Bacillus subtilis vmlR Ribosome protection protein VmlR [P39115]

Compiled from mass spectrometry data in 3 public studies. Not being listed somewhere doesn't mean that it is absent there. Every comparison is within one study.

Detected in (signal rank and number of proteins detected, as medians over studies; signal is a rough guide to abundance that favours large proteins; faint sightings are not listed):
• pellicle biofilm: rank 760 of 2500 (1 study)
• spores: rank 1000 of 1800 (1 study)

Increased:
• ymcA deletion vs wild type, 60 min after shift to 54 °C, in Bacillus subtilis cultures grown in LB medium at 37 °C: 3.6-fold (n=3)